MSMEG_0702 – Monooxygenase in Mycolicibacterium smegmatis

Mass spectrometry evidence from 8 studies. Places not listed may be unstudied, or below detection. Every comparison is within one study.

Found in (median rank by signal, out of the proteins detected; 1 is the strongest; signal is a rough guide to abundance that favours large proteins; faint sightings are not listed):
  cultured cells; rank 130 of 2800 (7 studies, 38 to 700)

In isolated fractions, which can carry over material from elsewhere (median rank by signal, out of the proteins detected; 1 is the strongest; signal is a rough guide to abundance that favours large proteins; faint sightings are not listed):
  cultured cells, soluble fraction; rank 99 of 1600 (1 study)
  cultured cells, ribosomes; rank 280 of 3100 (1 study)